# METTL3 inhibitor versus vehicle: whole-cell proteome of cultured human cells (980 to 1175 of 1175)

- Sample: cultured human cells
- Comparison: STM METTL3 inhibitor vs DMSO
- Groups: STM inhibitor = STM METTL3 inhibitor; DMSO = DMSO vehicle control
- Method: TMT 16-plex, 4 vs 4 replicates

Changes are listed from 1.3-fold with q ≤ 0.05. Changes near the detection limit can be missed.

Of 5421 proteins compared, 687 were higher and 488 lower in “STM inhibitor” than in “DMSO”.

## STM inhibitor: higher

| symbol | accession | protein | fold | same direction in | q |
| --- | --- | --- | --- | --- | --- |
| ALDH3B1 | P43353 | Aldehyde dehydrogenase family 3 member B1 | 1.4x | 4/4 | 0.01 |
| DPAGT1 | Q9H3H5 | UDP-N-acetylglucosamine--dolichyl-phosphate N-acetylglucosaminephosphotransferase | 1.4x | 4/4 | 0.0002 |
| TNS3 | Q68CZ2 | Tensin-3 | 1.4x | 4/4 | 0.001 |
| ITGAV | P06756 | Integrin alpha-V | 1.4x | 4/4 | 0.002 |
| STS | P08842 | Steryl-sulfatase | 1.4x | 4/4 | 0.002 |
| LSS | P48449 | Lanosterol synthase | 1.4x | 4/4 | 0.001 |
| TPBG | Q13641 | Trophoblast glycoprotein | 1.4x | 4/4 | 0.0002 |
| SEL1L | Q9UBV2 | Protein sel-1 homolog 1 | 1.4x | 4/4 | 0.0005 |
| CNPY2 | Q9Y2B0 | Protein canopy homolog 2 | 1.4x | 4/4 | 0.0005 |
| SORL1 | Q92673 | Sortilin-related receptor | 1.4x | 4/4 | 0.005 |
| YJU2 | Q9BW85 | Splicing factor YJU2 | 1.4x | 4/4 | 0.002 |
| ASAP2 | O43150 | Arf-GAP with SH3 domain, ANK repeat and PH domain-containing protein 2 | 1.4x | 4/4 | 0.003 |
| LRIG2 | O94898 | Leucine-rich repeats and immunoglobulin-like domains protein 2 | 1.4x | 4/4 | 0.005 |
| B2M | P61769 | Beta-2-microglobulin | 1.4x | 4/4 | 0.002 |
| RAB9A | P51151 | Ras-related protein Rab-9A | 1.4x | 4/4 | 0.002 |
| APP | P05067 | Amyloid-beta precursor protein | 1.4x | 4/4 | 0.0003 |
| ITGA3 | P26006 | Integrin alpha-3 | 1.4x | 4/4 | 0.003 |
| IDH3A | P50213 | Isocitrate dehydrogenase [NAD] subunit alpha, mitochondrial | 1.4x | 4/4 | 0.004 |
| RTN1 | Q16799 | Reticulon-1 | 1.4x | 4/4 | 0.001 |
| LMBRD2 | Q68DH5 | G-protein coupled receptor-associated protein LMBRD2 | 1.4x | 4/4 | 0.0003 |
| COQ8A | Q8NI60 | Atypical kinase COQ8A, mitochondrial | 1.4x | 4/4 | 0.007 |
| IKBIP | Q70UQ0 | Inhibitor of nuclear factor kappa-B kinase-interacting protein | 1.4x | 4/4 | 0.002 |
| BPNT2 | Q9NX62 | Golgi-resident adenosine 3',5'-bisphosphate 3'-phosphatase | 1.4x | 4/4 | 0.0007 |
| RRBP1 | Q9P2E9 | Ribosome-binding protein 1 | 1.4x | 4/4 | 0.008 |
| GPR39 | O43194 | G-protein coupled receptor 39 | 1.4x | 4/4 | 0.006 |
| LTBR | P36941 | Tumor necrosis factor receptor superfamily member 3 | 1.4x | 4/4 | 0.004 |
| TXN2 | Q99757 | Thioredoxin, mitochondrial | 1.4x | 4/4 | 0.003 |
| UBTD2 | Q8WUN7 | Ubiquitin domain-containing protein 2 | 1.4x | 4/4 | 0.009 |
| CUX1 | P39880 | Homeobox protein cut-like 1 | 1.4x | 4/4 | 0.005 |
| GCC1 | Q96CN9 | GRIP and coiled-coil domain-containing protein 1 | 1.4x | 4/4 | 0.0005 |
| NEXN | Q0ZGT2 | Nexilin | 1.4x | 4/4 | 0.003 |
| TMED4 | Q7Z7H5 | Transmembrane emp24 domain-containing protein 4 | 1.4x | 4/4 | 0.001 |
| RNF149 | Q8NC42 | E3 ubiquitin-protein ligase RNF149 | 1.4x | 4/4 | 0.001 |
| ADAM9 | Q13443 | Disintegrin and metalloproteinase domain-containing protein 9 | 1.4x | 4/4 | 0.001 |
| TM9SF2 | Q99805 | Transmembrane 9 superfamily member 2 | 1.4x | 4/4 | 0.001 |
| CLPTM1 | O96005 | Putative lipid scramblase CLPTM1 | 1.4x | 4/4 | 0.0005 |
| ERP29 | P30040 | Endoplasmic reticulum resident protein 29 | 1.4x | 4/4 | 0.002 |
| TCIRG1 | Q13488 | V-type proton ATPase 116 kDa subunit a 3 | 1.4x | 4/4 | 0.002 |
| RXYLT1 | Q9Y2B1 | Ribitol-5-phosphate xylosyltransferase 1 | 1.4x | 4/4 | 0.005 |
| SLC2A3 | P11169 | Solute carrier family 2, facilitated glucose transporter member 3 | 1.4x | 4/4 | 0.0005 |
| P4HTM | Q9NXG6 | Transmembrane prolyl 4-hydroxylase | 1.4x | 4/4 | 0.001 |
| HLA-E | P13747 | HLA class I histocompatibility antigen, alpha chain E | 1.4x | 4/4 | 0.0006 |
| PIP5K1C | O60331 | Phosphatidylinositol 4-phosphate 5-kinase type-1 gamma | 1.4x | 4/4 | 0.007 |
| ANKLE2 | Q86XL3 | Ankyrin repeat and LEM domain-containing protein 2 | 1.4x | 4/4 | 0.0005 |
| SNX14 | Q9Y5W7 | Sorting nexin-14 | 1.4x | 4/4 | 0.009 |
| BAZ1A | Q9NRL2 | Bromodomain adjacent to zinc finger domain protein 1A | 1.4x | 4/4 | 0.002 |
| PLXNB2 | O15031 | Plexin-B2 | 1.4x | 4/4 | 0.001 |
| LRRC59 | Q96AG4 | Leucine-rich repeat-containing protein 59 | 1.4x | 4/4 | 0.01 |
| SPRY2 | O43597 | Protein sprouty homolog 2 | 1.4x | 4/4 | 0.0007 |
| TRIM34 | Q9BYJ4 | E3 ubiquitin-protein ligase TRIM34 | 1.4x | 4/4 | 0.001 |
| TMX1 | Q9H3N1 | Thioredoxin-related transmembrane protein 1 | 1.3x | 4/4 | 0.005 |
| SLC35F6 | Q8N357 | Solute carrier family 35 member F6 | 1.3x | 4/4 | 0.001 |
| LMF2 | Q9BU23 | Lipase maturation factor 2 | 1.3x | 4/4 | 0.003 |
| GNAQ | P50148 | Guanine nucleotide-binding protein G(q) subunit alpha | 1.3x | 4/4 | 0.0004 |
| CYP2U1 | Q7Z449 | Cytochrome P450 2U1 | 1.3x | 4/4 | 0.03 |
| TNIP1 | Q15025 | TNFAIP3-interacting protein 1 | 1.3x | 4/4 | 0.0004 |
| DSG2 | Q14126 | Desmoglein-2 | 1.3x | 4/4 | 0.001 |
| TMEM50B | P56557 | Transmembrane protein 50B | 1.3x | 4/4 | 0.002 |
| GANAB | Q14697 | Neutral alpha-glucosidase AB | 1.3x | 4/4 | 0.006 |
| CLPB | Q9H078 | Mitochondrial disaggregase | 1.3x | 4/4 | 0.0008 |
| RABAC1 | Q9UI14 | Prenylated Rab acceptor protein 1 | 1.3x | 4/4 | 0.002 |
| RP2 | O75695 | Protein XRP2 | 1.3x | 4/4 | 0.0002 |
| MFSD10 | Q14728 | Major facilitator superfamily domain-containing protein 10 | 1.3x | 4/4 | 0.0009 |
| RER1 | O15258 | Protein RER1 | 1.3x | 4/4 | 0.0004 |
| KDSR | Q06136 | 3-ketodihydrosphingosine reductase | 1.3x | 4/4 | 0.004 |
| FAM136A | Q96C01 | Protein FAM136A | 1.3x | 4/4 | 0.002 |
| ARL1 | P40616 | ADP-ribosylation factor-like protein 1 | 1.3x | 4/4 | 0.0003 |
| ELF1 | P32519 | ETS-related transcription factor Elf-1 | 1.3x | 4/4 | 0.04 |
| TMED10 | P49755 | Transmembrane emp24 domain-containing protein 10 | 1.3x | 4/4 | 0.003 |
| ACOX3 | O15254 | Peroxisomal acyl-coenzyme A oxidase 3 | 1.3x | 4/4 | 0.002 |
| EMC10 | Q5UCC4 | ER membrane protein complex subunit 10 | 1.3x | 4/4 | 0.003 |
| TOR1B | O14657 | Torsin-1B | 1.3x | 4/4 | 0.001 |
| GPR108 | Q9NPR9 | Protein GPR108 | 1.3x | 4/4 | 0.0002 |
| AK2 | P54819 | Adenylate kinase 2, mitochondrial | 1.3x | 4/4 | 0.002 |
| SPTLC2 | O15270 | Serine palmitoyltransferase 2 | 1.3x | 4/4 | 0.001 |
| HSPE1 | P61604 | 10 kDa heat shock protein, mitochondrial | 1.3x | 4/4 | 0.02 |
| BTN3A1 | O00481 | Butyrophilin subfamily 3 member A1 | 1.3x | 4/4 | 0.005 |
| DYM | Q7RTS9 | Dymeclin | 1.3x | 4/4 | 0.003 |
| TSPAN4 | O14817 | Tetraspanin-4 | 1.3x | 4/4 | 0.001 |
| STAM2 | O75886 | Signal transducing adapter molecule 2 | 1.3x | 4/4 | 0.003 |
| FBXL20 | Q96IG2 | F-box/LRR-repeat protein 20 | 1.3x | 4/4 | 0.005 |
| DNAJC1 | Q96KC8 | DnaJ homolog subfamily C member 1 | 1.3x | 4/4 | 0.0006 |
| EMC4 | Q5J8M3 | ER membrane protein complex subunit 4 | 1.3x | 4/4 | 0.006 |
| RAB43 | Q86YS6 | Ras-related protein Rab-43 | 1.3x | 4/4 | 0.002 |
| DKK1 | O94907 | Dickkopf-related protein 1 | 1.3x | 4/4 | 0.005 |
| SDF2 | Q99470 | Stromal cell-derived factor 2 | 1.3x | 4/4 | 0.02 |
| CYB5R3 | P00387 | NADH-cytochrome b5 reductase 3 | 1.3x | 4/4 | 0.003 |
| SDHAF2 | Q9NX18 | Succinate dehydrogenase assembly factor 2, mitochondrial | 1.3x | 4/4 | 0.009 |
| DNAJC14 | Q6Y2X3 | DnaJ homolog subfamily C member 14 | 1.3x | 4/4 | 0.03 |
| HSD17B11 | Q8NBQ5 | Estradiol 17-beta-dehydrogenase 11 | 1.3x | 4/4 | 0.0009 |
| MFGE8 | Q08431 | Lactadherin | 1.3x | 4/4 | 0.0002 |
| LMO7 | Q8WWI1 | LIM domain only protein 7 | 1.3x | 4/4 | 0.007 |
| ETHE1 | O95571 | Persulfide dioxygenase ETHE1, mitochondrial | 1.3x | 4/4 | 0.002 |
| HLA-A | P04439 | HLA class I histocompatibility antigen, A alpha chain | 1.3x | 4/4 | 0.003 |
| MMUT | P22033 | Methylmalonyl-CoA mutase, mitochondrial | 1.3x | 4/4 | 0.002 |
| DDX28 | Q9NUL7 | Probable ATP-dependent RNA helicase DDX28 | 1.3x | 4/4 | 0.006 |
| DDOST | P39656 | Dolichyl-diphosphooligosaccharide--protein glycosyltransferase 48 kDa subunit | 1.3x | 4/4 | 0.003 |
| FCGRT | P55899 | IgG receptor FcRn large subunit p51 | 1.3x | 4/4 | 0.0007 |
| ADAM8 | P78325 | Disintegrin and metalloproteinase domain-containing protein 8 | 1.3x | 4/4 | 0.003 |
| TTC19 | Q6DKK2 | Tetratricopeptide repeat protein 19, mitochondrial | 1.3x | 4/4 | 0.002 |
| FAM169A | Q9Y6X4 | Soluble lamin-associated protein of 75 kDa | 1.3x | 4/4 | 0.01 |
| SH3BP4 | Q9P0V3 | SH3 domain-binding protein 4 | 1.3x | 4/4 | 0.003 |
| ANGPTL2 | Q9UKU9 | Angiopoietin-related protein 2 | 1.3x | 4/4 | 0.001 |
| TMED9 | Q9BVK6 | Transmembrane emp24 domain-containing protein 9 | 1.3x | 4/4 | 0.002 |
| PRAF2 | O60831 | PRA1 family protein 2 | 1.3x | 4/4 | 0.002 |
| MFAP2 | P55001 | Microfibrillar-associated protein 2 | 1.3x | 4/4 | 0.009 |
| TRMT61B | Q9BVS5 | tRNA (adenine(58)-N(1))-methyltransferase, mitochondrial | 1.3x | 4/4 | 0.004 |
| HSPD1 | P10809 | 60 kDa heat shock protein, mitochondrial | 1.3x | 4/4 | 0.007 |
| ATP6AP1 | Q15904 | V-type proton ATPase subunit S1 | 1.3x | 4/4 | 0.0008 |
| STX3 | Q13277 | Syntaxin-3 | 1.3x | 4/4 | 0.0009 |
| NOMO3 | P69849 | BOS complex subunit NOMO3 | 1.3x | 4/4 | 0.003 |
| KCTD2 | Q14681 | BTB/POZ domain-containing protein KCTD2 | 1.3x | 4/4 | 0.04 |
| RNF185 | Q96GF1 | E3 ubiquitin-protein ligase RNF185 | 1.3x | 4/4 | 0.002 |
| TMEM30A | Q9NV96 | Cell cycle control protein 50A | 1.3x | 4/4 | 0.002 |
| EHBP1L1 | Q8N3D4 | EH domain-binding protein 1-like protein 1 | 1.3x | 4/4 | 0.002 |
| TBC1D10B | Q4KMP7 | TBC1 domain family member 10B | 1.3x | 4/4 | 0.01 |
| RFTN1 | Q14699 | Raftlin | 1.3x | 4/4 | 0.003 |
| TOR2A | Q5JU69 | Torsin-2A | 1.3x | 4/4 | 0.01 |
| IL6ST | P40189 | Interleukin-6 receptor subunit beta | 1.3x | 4/4 | 0.001 |
| DNAJC16 | Q9Y2G8 | DnaJ homolog subfamily C member 16 | 1.3x | 4/4 | 0.005 |
| SPPL2A | Q8TCT8 | Signal peptide peptidase-like 2A | 1.3x | 4/4 | 0.003 |
| ALDH6A1 | Q02252 | Methylmalonate-semialdehyde/malonate-semialdehyde dehydrogenase [acylating], mitochondrial | 1.3x | 4/4 | 0.004 |
| CRACR2A | Q9BSW2 | EF-hand calcium-binding domain-containing protein 4B | 1.3x | 4/4 | 0.001 |
| MYO18A | Q92614 | Unconventional myosin-XVIIIa | 1.3x | 4/4 | 0.005 |
| DAB2 | P98082 | Disabled homolog 2 | 1.3x | 4/4 | 0.004 |
| AMACR | Q9UHK6 | Alpha-methylacyl-CoA racemase | 1.3x | 4/4 | 0.005 |
| ATP12A | P54707 | Potassium-transporting ATPase alpha chain 2 | 1.3x | 4/4 | 0.005 |
| MVP | Q14764 | Major vault protein | 1.3x | 4/4 | 0.0006 |
| EBAG9 | O00559 | Receptor-binding cancer antigen expressed on SiSo cells | 1.3x | 4/4 | 0.007 |
| RAB19 | A4D1S5 | Ras-related protein Rab-19 | 1.3x | 4/4 | 0.001 |
| PDPR | Q8NCN5 | Pyruvate dehydrogenase phosphatase regulatory subunit, mitochondrial | 1.3x | 4/4 | 0.001 |
| FUNDC2 | Q9BWH2 | FUN14 domain-containing protein 2 | 1.3x | 4/4 | 0.007 |
| UNC93B1 | Q9H1C4 | Protein unc-93 homolog B1 | 1.3x | 4/4 | 0.007 |
| FTL | P02792 | Ferritin light chain | 1.3x | 4/4 | 0.0005 |
| MAP3K4 | Q9Y6R4 | Mitogen-activated protein kinase kinase kinase 4 | 1.3x | 4/4 | 0.006 |
| B4GALT1 | P15291 | Beta-1,4-galactosyltransferase 1 | 1.3x | 4/4 | 0.002 |
| ITPR3 | Q14573 | Inositol 1,4,5-trisphosphate-gated calcium channel ITPR3 | 1.3x | 4/4 | 0.004 |
| ACSL5 | Q9ULC5 | Long-chain-fatty-acid--CoA ligase 5 | 1.3x | 4/4 | 0.003 |
| EDEM3 | Q9BZQ6 | ER degradation-enhancing alpha-mannosidase-like protein 3 | 1.3x | 4/4 | 0.03 |
| SLC12A2 | P55011 | Solute carrier family 12 member 2 | 1.3x | 4/4 | 0.003 |
| EXD2 | Q9NVH0 | Exonuclease 3'-5' domain-containing protein 2 | 1.3x | 4/4 | 0.007 |
| TNFRSF10A | O00220 | Tumor necrosis factor receptor superfamily member 10A | 1.3x | 4/4 | 0.001 |
| NOMO1 | Q15155 | BOS complex subunit NOMO1 | 1.3x | 4/4 | 0.003 |
| GNA12 | Q03113 | Guanine nucleotide-binding protein subunit alpha-12 | 1.3x | 4/4 | 0.001 |
| SUCLA2 | Q9P2R7 | Succinate--CoA ligase [ADP-forming] subunit beta, mitochondrial | 1.3x | 4/4 | 0.006 |
| GOT2 | P00505 | Aspartate aminotransferase, mitochondrial | 1.3x | 4/4 | 0.007 |
| PPM1B | O75688 | Protein phosphatase 1B | 1.3x | 4/4 | 0.0009 |
| ITGB5 | P18084 | Integrin beta-5 | 1.3x | 4/4 | 0.01 |
| NEGR1 | Q7Z3B1 | Neuronal growth regulator 1 | 1.3x | 4/4 | 0.03 |
| RAB11B | Q15907 | Ras-related protein Rab-11B | 1.3x | 4/4 | 0.004 |
| ECI2 | O75521 | Enoyl-CoA delta isomerase 2 | 1.3x | 4/4 | 0.003 |
| KIAA1191 | Q96A73 | Putative monooxygenase p33MONOX | 1.3x | 4/4 | 0.009 |
| ABHD11 | Q8NFV4 | sn-1-specific diacylglycerol lipase ABHD11 | 1.3x | 4/4 | 0.001 |
| SFT2D3 | Q587I9 | Vesicle transport protein SFT2C | 1.3x | 4/4 | 0.05 |
| TRIM47 | Q96LD4 | E3 ubiquitin-protein ligase TRIM47 | 1.3x | 4/4 | 0.0006 |
| TMEM165 | Q9HC07 | Putative divalent cation/proton antiporter TMEM165 | 1.3x | 4/4 | 0.007 |
| SLC33A1 | O00400 | Acetyl-coenzyme A transporter 1 | 1.3x | 4/4 | 0.002 |
| ZNF318 | Q5VUA4 | Zinc finger protein 318 | 1.3x | 4/4 | 0.03 |
| SMG6 | Q86US8 | Telomerase-binding protein EST1A | 1.3x | 4/4 | 0.008 |
| SEC61G | P60059 | Protein transport protein Sec61 subunit gamma | 1.3x | 4/4 | 0.001 |
| TRIP11 | Q15643 | Thyroid receptor-interacting protein 11 | 1.3x | 4/4 | 0.007 |
| EXOG | Q9Y2C4 | Nuclease EXOG, mitochondrial | 1.3x | 4/4 | 0.02 |
| RNF167 | Q9H6Y7 | E3 ubiquitin-protein ligase RNF167 | 1.3x | 4/4 | 0.007 |
| FKRP | Q9H9S5 | Ribitol 5-phosphate transferase FKRP | 1.3x | 4/4 | 0.0009 |
| BCL2L13 | Q9BXK5 | Bcl-2-like protein 13 | 1.3x | 4/4 | 0.002 |
| KGD4 | P82909 | Alpha-ketoglutarate dehydrogenase component 4 | 1.3x | 4/4 | 0.008 |
| ALCAM | Q13740 | CD166 antigen | 1.3x | 4/4 | 0.005 |
| PRNP | P04156 | Major prion protein | 1.3x | 4/4 | 0.002 |
| LNPK | Q9C0E8 | Endoplasmic reticulum junction formation protein lunapark | 1.3x | 4/4 | 0.003 |
| GOLIM4 | O00461 | Golgi integral membrane protein 4 | 1.3x | 4/4 | 0.001 |
| RPN2 | P04844 | Dolichyl-diphosphooligosaccharide--protein glycosyltransferase subunit 2 | 1.3x | 4/4 | 0.003 |
| ATP6AP2 | O75787 | Renin receptor | 1.3x | 4/4 | 0.002 |
| ITGB1 | P05556 | Integrin beta-1 | 1.3x | 4/4 | 0.008 |
| CRAT | P43155 | Carnitine O-acetyltransferase | 1.3x | 4/4 | 0.003 |
| CHPF | Q8IZ52 | Chondroitin sulfate synthase 2 | 1.3x | 4/4 | 0.001 |
| LRCH4 | O75427 | Leucine-rich repeat and calponin homology domain-containing protein 4 | 1.3x | 4/4 | 0.0006 |
| TMEM70 | Q9BUB7 | Transmembrane protein 70, mitochondrial | 1.3x | 4/4 | 0.002 |
| SLC9A6 | Q92581 | Sodium/hydrogen exchanger 6 | 1.3x | 4/4 | 0.001 |
| APMAP | Q9HDC9 | Adipocyte plasma membrane-associated protein | 1.3x | 4/4 | 0.009 |
| GNAS | P63092 | Guanine nucleotide-binding protein G(s) subunit alpha isoforms short | 1.3x | 4/4 | 0.003 |
| MRM3 | Q9HC36 | rRNA methyltransferase 3, mitochondrial | 1.3x | 4/4 | 0.01 |
| POGLUT1 | Q8NBL1 | Protein O-glucosyltransferase 1 | 1.3x | 4/4 | 0.0009 |
| AKAP1 | Q92667 | A-kinase anchor protein 1, mitochondrial | 1.3x | 4/4 | 0.007 |
| VEZT | Q9HBM0 | Vezatin | 1.3x | 4/4 | 0.003 |
| SLC25A24 | Q6NUK1 | Mitochondrial adenyl nucleotide antiporter SLC25A24 | 1.3x | 4/4 | 0.01 |
| RPN1 | P04843 | Dolichyl-diphosphooligosaccharide--protein glycosyltransferase subunit 1 | 1.3x | 4/4 | 0.005 |
| IDH3G | P51553 | Isocitrate dehydrogenase [NAD] subunit gamma, mitochondrial | 1.3x | 4/4 | 0.002 |
| PEX16 | Q9Y5Y5 | Peroxisomal membrane protein PEX16 | 1.3x | 4/4 | 0.003 |
| STIM1 | Q13586 | Stromal interaction molecule 1 | 1.3x | 4/4 | 0.0007 |
| AHNAK2 | Q8IVF2 | Protein AHNAK2 | 1.3x | 4/4 | 0.001 |
| SPR | P35270 | Sepiapterin reductase | 1.3x | 4/4 | 0.002 |
| MGME1 | Q9BQP7 | Mitochondrial genome maintenance exonuclease 1 | 1.3x | 4/4 | 0.002 |
| ATP1A1 | P05023 | Sodium/potassium-transporting ATPase subunit alpha-1 | 1.3x | 4/4 | 0.005 |
| GALNT4 | Q8N4A0 | Polypeptide N-acetylgalactosaminyltransferase 4 | 1.3x | 4/4 | 0.0006 |
| LONP2 | Q86WA8 | Lon protease homolog 2, peroxisomal | 1.3x | 4/4 | 0.008 |
| ANXA5 | P08758 | Annexin A5 | 1.3x | 4/4 | 0.01 |